Oryza sativa Os01g0969000 (Os01g0969000 protein)

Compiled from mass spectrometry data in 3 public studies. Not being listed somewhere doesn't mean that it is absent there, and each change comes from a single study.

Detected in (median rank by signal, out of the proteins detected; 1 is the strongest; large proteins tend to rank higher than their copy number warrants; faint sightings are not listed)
- seed; #1700 of 6000 (1 study)
- leaf; #3600 of 7500 (1 study)

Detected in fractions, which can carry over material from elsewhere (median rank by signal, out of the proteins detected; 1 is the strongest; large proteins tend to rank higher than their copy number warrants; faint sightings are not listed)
- mature grain, starch granules; #160 of 1200 (1 study)

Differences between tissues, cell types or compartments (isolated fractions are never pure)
- seed vs leaf — Oryza sativa — quantified only in seed (n=3)